# Glycine max LOC100777797 Transmembrane protein 214-A [I1K3E1]

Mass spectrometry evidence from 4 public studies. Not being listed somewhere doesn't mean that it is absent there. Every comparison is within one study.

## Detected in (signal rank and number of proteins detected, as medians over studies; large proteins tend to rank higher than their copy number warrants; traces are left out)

root: no. 700 of 5500 (1 study)
radicle: no. 1200 of 3100 (1 study)
leaf: no. 3000 of 7200 (1 study)
alternative protein food: no. 2300 of 4300 (1 study)